== PG 22:5_22:6 ==

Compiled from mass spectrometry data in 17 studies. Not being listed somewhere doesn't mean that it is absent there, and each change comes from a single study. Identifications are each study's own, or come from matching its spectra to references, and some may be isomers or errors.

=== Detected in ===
liver (Mus musculus) [3 studies]
ear skin (Mus musculus) [2 studies]
basal ganglia (Mus musculus) [2 studies]
cerebellum (Mus musculus) [2 studies]
cerebral cortex (Mus musculus) [2 studies]
hippocampus (Mus musculus) [2 studies]
hypothalamus (Mus musculus) [2 studies]
medulla (Mus musculus) [2 studies]
midbrain (Mus musculus) [2 studies]
olfactory bulb (Mus musculus) [2 studies]
pons (Mus musculus) [2 studies]
thalamus (Mus musculus) [2 studies]
skeletal muscle (Danio rerio) [1 study]
A549 cells (Homo sapiens) [1 study]
A549 cells (Homo sapiens with Rickettsia parkeri) [1 study]
left ventricle (Homo sapiens) [1 study]
U2OS cells (Homo sapiens) [1 study]
RCC4 cells (Homo sapiens) [1 study]
MCF10A cells (Homo sapiens) [1 study]
adrenal gland (Mus musculus) [1 study]
brown adipose tissue (Mus musculus) [1 study]
small intestine (Mus musculus) [1 study]
testis (Mus musculus) [1 study]
retina (Mus musculus) [1 study]
lung airways (Mus musculus) [1 study]
adipose tissue (Mus musculus) [1 study]
heart (Mus musculus) [1 study]
liver tumor (Mus musculus) [1 study]
bone marrow-derived macrophages (Mus musculus) [1 study]

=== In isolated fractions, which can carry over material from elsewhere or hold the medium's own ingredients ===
heart, mitochondria (Mus musculus) [1 study]

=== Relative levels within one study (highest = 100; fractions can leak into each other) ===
Mus musculus: hypothalamus 100, medulla 84, olfactory bulb 81, cerebral cortex 65, down to cerebellum 28

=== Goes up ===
brown adipose tissue of 8-10 week old male C57BL/6J mice; Fads2 knockout vs wild type: 2.2-fold (n=3)
ear skin of mice at 10 weeks of age; Spade vs wild type at 10 weeks: 4.9-fold (n=3)
microdissected lung airways of adult female BALB/c mice; house dust mite sensitization vs saline, filtered air: 2.3-fold (n=8)
microdissected lung airways of adult male BALB/c mice; house dust mite sensitization vs saline, filtered air: 2.3-fold (n=8)

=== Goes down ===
human MCF-10A mammary epithelial cells; omega-6/omega-3 ratio 10:1 vs 1:1 supplementation, in wild-type cells: 9.6-fold (n=5)
human MCF-10A mammary epithelial cells; omega-6/omega-3 ratio 10:1 vs 1:1 supplementation, in PIK3CA H1047R/+ cells: 11-fold (n=5)
testis of 8-10 week old male C57BL/6J mice; Fads2 knockout vs wild type: 130-fold (n=3)
human U2OS osteosarcoma cells expressing Dmr-PERK; dimerizer (24 h) vs untreated: 1.6-fold (n=3)

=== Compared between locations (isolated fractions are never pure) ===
Mus musculus; cerebellum vs cerebral cortex, both 16 weeks old: 1.7-fold lower (n=16)